**Cerebrospinal fluid proteome in spinal muscular atrophy type 3 before nusinersen (1 to 252 of 758)**

Cerebrospinal fluid was collected from patients with spinal muscular atrophy type 3, the milder form in which walking is achieved, at baseline before nusinersen treatment began. The disease results from loss of SMN1. Nusinersen is an intrathecal antisense oligonucleotide that raises full-length SMN protein production from the SMN2 gene.

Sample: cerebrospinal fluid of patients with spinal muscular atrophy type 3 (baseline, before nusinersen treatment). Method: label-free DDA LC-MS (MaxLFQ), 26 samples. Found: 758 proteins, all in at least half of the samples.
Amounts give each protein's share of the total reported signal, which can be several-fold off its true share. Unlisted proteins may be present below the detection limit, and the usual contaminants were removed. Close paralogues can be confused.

1. ALB – Albumin	9.4%
2. SERPINA1 – Alpha-1-antitrypsin	6.5%
3. PTGDS – Prostaglandin-H2 D-isomerase	4.4%
4. TTR – Transthyretin	4.1%
5. IGLC2/IGLC3/IGLC6 – Immunoglobulin lambda constant 2	3.8%
6. CLU – Clusterin	3.3%
7. IGHG1 – Immunoglobulin heavy constant gamma 1	2.9%
8. APOE – Apolipoprotein E	2.7%
9. APOA1 – Apolipoprotein A-I	2.2%
10. HPX – Hemopexin	2%
11. AHSG – Alpha-2-HS-glycoprotein	1.9%
12. TF – Serotransferrin	1.7%
13. CST3 – Cystatin-C	1.6%
14. SERPINF1 – Pigment epithelium-derived factor	1.5%
15. AGT – Angiotensinogen	1.3%
16. HP – Haptoglobin	1.3%
17. IGLL5/IGLC1 – Immunoglobulin lambda-like polypeptide 5	1.2%
18. IGKC – Immunoglobulin kappa constant	1.1%
19. CHGB – Secretogranin-1	1.1%
20. C3 – Complement C3	1.1%
21. PRNP – Major prion protein	1%
22. GSN – Gelsolin	1%
23. APLP1 – Amyloid beta precursor like protein 1	1%
24. IGHG2 – Immunoglobulin heavy constant gamma 2	1%
25. SPARCL1 – SPARC-like protein 1	0.85%
26. SERPINA3 – Alpha-1-antichymotrypsin	0.77%
27. C4B – Complement C4-B	0.76%
28. DKK3 – Dickkopf-related protein 3	0.73%
29. CHGA – Chromogranin-A	0.71%
30. B4GAT1 – Beta-1,4-glucuronyltransferase 1	0.7%
31. A2M – Alpha-2-macroglobulin	0.68%
32. OGN – Mimecan	0.66%
33. B2M – Beta-2-microglobulin	0.63%
34. CLEC3B – Tetranectin	0.61%
35. IGHA1 – Immunoglobulin heavy constant alpha 1	0.57%
36. CNDP1 – Beta-Ala-His dipeptidase	0.57%
37. ORM1 – Alpha-1-acid glycoprotein 1	0.53%
38. ENPP2 – Autotaxin	0.52%
39. CP – Ceruloplasmin	0.51%
40. PTPRF – Receptor-type tyrosine-protein phosphatase F	0.47%
41. FBLN1 – Fibulin-1	0.43%
42. KNG1 – Kininogen-1	0.42%
43. KLK6 – Kallikrein-6	0.41%
44. SERPING1 – Plasma protease C1 inhibitor	0.4%
45. SERPINC1 – Antithrombin-III	0.37%
46. IGFBP7 – Insulin-like growth factor-binding protein 7	0.37%
47. SCG3 – Secretogranin-3	0.36%
48. CFB – Complement factor B	0.36%
49. NCAM1 – Neural cell adhesion molecule 1	0.35%
50. SPP1 – Osteopontin	0.33%
51. LGALS3BP – Galectin-3-binding protein	0.33%
52. CLSTN1 – Calsyntenin-1	0.33%
53. CNTN1 – Contactin-1	0.32%
54. IGHV3-72 – Immunoglobulin heavy variable 3-72	0.3%
55. APOH – Beta-2-glycoprotein 1	0.29%
56. LSAMP – Limbic system-associated membrane protein	0.29%
57. A1BG – Alpha-1B-glycoprotein	0.29%
58. PLTP – Phospholipid transfer protein	0.29%
59. GC – Vitamin D-binding protein	0.28%
60. FN1 – Fibronectin	0.28%
61. NRCAM – Neuronal cell adhesion molecule	0.27%
62. APOA2 – Apolipoprotein A-II	0.24%
63. VTN – Vitronectin	0.24%
64. C1S – Complement C1s subcomponent	0.23%
65. NELL2 – Protein kinase C-binding protein NELL2	0.22%
66. FGG – Fibrinogen gamma chain	0.22%
67. GM2A – Ganglioside GM2 activator	0.21%
68. VGF – Neurosecretory protein VGF	0.21%
69. IGKV2-29 – Immunoglobulin kappa variable 2-29	0.21%
70. IGFBP6 – Insulin-like growth factor-binding protein 6	0.2%
71. IGHG3 – Immunoglobulin heavy constant gamma 3	0.2%
72. CHL1 – Neural cell adhesion molecule L1-like protein	0.19%
73. IGKV1-33/IGKV1D-33 – Immunoglobulin kappa variable 1-33	0.19%
74. APP – Amyloid-beta precursor protein	0.19%
75. GPR37L1 – G-protein coupled receptor 37-like 1	0.19%
76. CFH – Complement factor H	0.19%
77. FGB – Fibrinogen beta chain	0.18%
78. APOD – Apolipoprotein D	0.18%
79. NPTXR – Neuronal pentraxin receptor	0.17%
80. FAM3C – Protein FAM3C	0.17%
81. APOA4 – Apolipoprotein A-IV	0.17%
82. ORM2 – Alpha-1-acid glycoprotein 2	0.17%
83. THY1 – Thy-1 membrane glycoprotein	0.16%
84. SERPINF2 – Alpha-2-antiplasmin	0.16%
85. HYDIN – Hydrocephalus-inducing protein homolog	0.15%
86. CTSD – Cathepsin D	0.15%
87. CFI – Complement factor I	0.15%
88. NTM – Neurotrimin	0.14%
89. ITIH2 – Inter-alpha-trypsin inhibitor heavy chain H2	0.13%
90. SOD1 – Superoxide dismutase [Cu-Zn]	0.13%
91. SOD3 – Extracellular superoxide dismutase [Cu-Zn]	0.13%
92. CADM1 – Cell adhesion molecule 1	0.13%
93. EFEMP1 – EGF-containing fibulin-like extracellular matrix protein 1	0.13%
94. CPE – Carboxypeptidase E	0.12%
95. CD14 – Monocyte differentiation antigen CD14	0.12%
96. SCG2 – Secretogranin-2	0.12%
97. C7 – Complement component C7	0.12%
98. UBC – Polyubiquitin-C	0.12%
99. OPCML – Opioid-binding protein/cell adhesion molecule	0.12%
100. ITIH4 – Inter-alpha-trypsin inhibitor heavy chain H4	0.12%
101. IGKV4-1 – Immunoglobulin kappa variable 4-1	0.12%
102. HRG – Histidine-rich glycoprotein	0.11%
103. PCOLCE – Procollagen C-endopeptidase enhancer 1	0.11%
104. AFM – Afamin	0.11%
105. C1R – Complement C1r subcomponent	0.11%
106. FGA – Fibrinogen alpha chain	0.11%
107. NPC2 – NPC intracellular cholesterol transporter 2	0.11%
108. C9 – Complement component C9	0.11%
109. CUL5 – Cullin 5	0.11%
110. SIRPA/SIRPB1 – Tyrosine-protein phosphatase non-receptor type substrate 1	0.1%
111. PEBP1 – Phosphatidylethanolamine-binding protein 1	0.1%
112. IGKV3-20 – Immunoglobulin kappa variable 3-20	0.098%
113. DAG1 – Dystroglycan 1	0.098%
114. PCSK1N – ProSAAS	0.098%
115. SERPIND1 – Heparin cofactor 2	0.098%
116. COL6A1 – Collagen alpha-1(VI) chain	0.09%
117. NRXN3 – Neurexin-3	0.087%
118. F2 – Prothrombin	0.086%
119. NEGR1 – Neuronal growth regulator 1	0.085%
120. SERPINA6 – Corticosteroid-binding globulin	0.084%
121. CRTAC1 – Cartilage acidic protein 1	0.083%
122. PLG – Plasminogen	0.082%
123. CDH2 – Cadherin-2	0.081%
124. CDH13 – Cadherin-13	0.08%
125. IGHG4 – Immunoglobulin heavy constant gamma 4	0.08%
126. CD59 – CD59 glycoprotein	0.078%
127. LUM – Lumican	0.078%
128. IGLV3-21 – Immunoglobulin lambda variable 3-21	0.077%
129. NPTX1 – Neuronal pentraxin-1	0.077%
130. CUTA – Protein CutA	0.077%
131. MFAP4 – Microfibril-associated glycoprotein 4	0.076%
132. PRDX2 – Peroxiredoxin-2	0.075%
133. IGKV3D-11/IGKV3-11 – Immunoglobulin kappa variable 3D-11	0.075%
134. C4A – Complement C4-A	0.073%
135. GOLM1 – Golgi membrane protein 1	0.072%
136. APOC1 – Apolipoprotein C-I	0.072%
137. VSTM2A – V-set and transmembrane domain-containing protein 2A	0.071%
138. AZGP1 – Zinc-alpha-2-glycoprotein	0.07%
139. CADM3 – Cell adhesion molecule 3	0.069%
140. IGLC7 – Immunoglobulin lambda constant 7	0.068%
141. AMBP – Protein AMBP	0.066%
142. PENK – Proenkephalin-A	0.066%
143. LRG1 – Leucine-rich alpha-2-glycoprotein	0.066%
144. PKM – Pyruvate kinase PKM	0.065%
145. IGKV3-15 – Immunoglobulin kappa variable 3-15	0.064%
146. ITIH1 – Inter-alpha-trypsin inhibitor heavy chain H1	0.064%
147. RELN – Reelin	0.064%
148. PTPRZ1 – Receptor-type tyrosine-protein phosphatase zeta	0.064%
149. SERPINA7 – Thyroxine-binding globulin	0.063%
150. IGLV4-69 – Immunoglobulin lambda variable 4-69	0.063%
151. SERPINI1 – Neuroserpin	0.063%
152. COL1A2 – Collagen alpha-2(I) chain	0.063%
153. PAM – Peptidyl-glycine alpha-amidating monooxygenase	0.061%
154. BTD – Biotinidase	0.059%
155. HSP90B1 – Endoplasmin	0.058%
156. LY6H – Lymphocyte antigen 6H	0.058%
157. C1QB – Complement C1q subcomponent subunit B	0.058%
158. CHI3L1 – Chitinase-3-like protein 1	0.058%
159. COL1A1 – Collagen alpha-1(I) chain	0.057%
160. IGHV3-7 – Immunoglobulin heavy variable 3-7	0.056%
161. SPARC – SPARC	0.055%
162. LAMP2 – Lysosome-associated membrane glycoprotein 2	0.054%
163. C1QC – Complement C1q subcomponent subunit C	0.054%
164. NCAN – Neurocan core protein	0.054%
165. LDHB – L-lactate dehydrogenase B chain	0.053%
166. COL18A1 – Collagen alpha-1(XVIII) chain	0.052%
167. CD44 – CD44 antigen	0.052%
168. IGSF21 – Immunoglobulin superfamily member 21	0.052%
169. GRIA4 – Glutamate receptor 4	0.052%
170. PROS1 – Vitamin K-dependent protein S	0.051%
171. CALR – Calreticulin	0.051%
172. GPX3 – Glutathione peroxidase 3	0.051%
173. OMD – Osteomodulin	0.05%
174. MCAM – Cell surface glycoprotein MUC18	0.05%
175. HBD – Hemoglobin subunit delta	0.05%
176. PRG4 – Proteoglycan 4	0.05%
177. C16orf89 – UPF0764 protein C16orf89	0.05%
178. TENM4 – Teneurin-4	0.05%
179. C1QTNF3 – Complement C1q tumor necrosis factor-related protein 3	0.049%
180. ACTB/ACTG1 – Actin, cytoplasmic 1	0.049%
181. CNTN2 – Contactin-2	0.048%
182. DCN – Decorin	0.048%
183. NCAM2 – Neural cell adhesion molecule 2	0.047%
184. CACNA2D1 – Voltage-dependent calcium channel subunit alpha-2/delta-1	0.047%
185. RBP4 – Retinol-binding protein 4	0.046%
186. IGKV2-24/IGKV2D-24 – Immunoglobulin kappa variable 2-24	0.046%
187. IGLV1-47/IGLV1-44 – Immunoglobulin lambda variable 1-47	0.045%
188. CSF1R – Macrophage colony-stimulating factor 1 receptor	0.045%
189. ALDOA – Fructose-bisphosphate aldolase A	0.044%
190. CLN5 – Bis(monoacylglycero)phosphate synthase CLN5	0.044%
191. SAA4 – Serum amyloid A-4 protein	0.042%
192. CD99 – CD99 antigen	0.042%
193. ATP6AP1 – V-type proton ATPase subunit S1	0.042%
194. PEBP4 – Phosphatidylethanolamine-binding protein 4	0.042%
195. IGHV1OR15-1 – Immunoglobulin heavy variable 1/OR15-1 (non-functional)	0.042%
196. NEO1 – Neogenin	0.042%
197. LCAT – Phosphatidylcholine-sterol acyltransferase	0.041%
198. LYZ – Lysozyme C	0.041%
199. EPHA4 – Ephrin type-A receptor 4	0.041%
200. NRXN1 – Neurexin-1	0.04%
201. IGKV2-28/IGKV2D-28 – Immunoglobulin kappa variable 2-28	0.04%
202. OMG – Oligodendrocyte-myelin glycoprotein	0.04%
203. BCAN – Brevican core protein	0.04%
204. ECM1 – Extracellular matrix protein 1	0.039%
205. TGFBI – Transforming growth factor-beta-induced protein ig-h3	0.038%
206. SEZ6 – Seizure protein 6 homolog	0.037%
207. BASP1 – Brain acid soluble protein 1	0.037%
208. ENDOD1 – Endonuclease domain-containing 1 protein	0.037%
209. ACTA1/ACTC1/ACTA2/… – Actin, alpha skeletal muscle	0.037%
210. F5 – Coagulation factor V	0.037%
211. SEMA7A – Semaphorin-7A	0.037%
212. EXTL2 – Exostosin-like 2	0.037%
213. CA1 – Carbonic anhydrase 1	0.036%
214. SERPINA4 – Kallistatin	0.036%
215. MT3 – Metallothionein-3	0.036%
216. HSPG2 – Basement membrane-specific heparan sulfate proteoglycan core protein	0.035%
217. PI16 – Peptidase inhibitor 16	0.035%
218. TPI1 – Triosephosphate isomerase	0.035%
219. IGHM – Immunoglobulin heavy constant mu	0.035%
220. SEZ6L – Seizure 6-like protein	0.035%
221. C8G – Complement component C8 gamma chain	0.035%
222. CFD – Complement factor D	0.035%
223. C1QA – Complement C1q subcomponent subunit A	0.034%
224. IGSF8 – Immunoglobulin superfamily member 8	0.033%
225. IGFBP2 – Insulin-like growth factor-binding protein 2	0.033%
226. COG5 – Conserved oligomeric Golgi complex subunit 5	0.033%
227. ISLR – Immunoglobulin superfamily containing leucine-rich repeat protein	0.033%
228. VSTM2B – V-set and transmembrane domain-containing protein 2B	0.032%
229. PRCP – Lysosomal Pro-X carboxypeptidase	0.032%
230. PLXDC2 – Plexin domain-containing protein 2	0.032%
231. F12 – Coagulation factor XII	0.032%
232. GOT1 – Aspartate aminotransferase, cytoplasmic	0.032%
233. C2 – Complement C2	0.031%
234. NRXN2 – Neurexin-2	0.031%
235. C8A – Complement component C8 alpha chain	0.031%
236. RNASE4 – Ribonuclease 4	0.031%
237. C8B – Complement component C8 beta chain	0.031%
238. CNTNAP4 – Contactin-associated protein-like 4	0.03%
239. ALCAM – CD166 antigen	0.03%
240. APLP2 – Amyloid beta precursor like protein 2	0.03%
241. MMP2 – 72 kDa type IV collagenase	0.03%
242. FSTL1 – Follistatin-related protein 1	0.029%
243. IGLV3-25/IGLV3-27 – Immunoglobulin lambda variable 3-25	0.029%
244. C6 – Complement component C6	0.029%
245. TMEM132A – Transmembrane protein 132A	0.029%
246. ANPEP – Aminopeptidase N	0.029%
247. CGREF1 – Cell growth regulator with EF hand domain protein 1	0.028%
248. CADM4 – Cell adhesion molecule 4	0.028%
249. FUCA2 – Plasma alpha-L-fucosidase	0.028%
250. GAPDH – Glyceraldehyde-3-phosphate dehydrogenase	0.028%
251. LMAN2 – Vesicular integral-membrane protein VIP36	0.028%
252. ITIH5 – Inter-alpha-trypsin inhibitor heavy chain H5	0.028%

Albumin, alpha-1-antitrypsin and immunoglobulins lead the list, together with the CSF-characteristic prostaglandin D synthase, transthyretin, clusterin and cystatin C. Several complement and coagulation proteins are detected, such as C3, C4B, complement factor B, C1 inhibitor and antithrombin-III. The 26 samples come from the 23 patients in this group, so some are repeat measurements from the same individuals.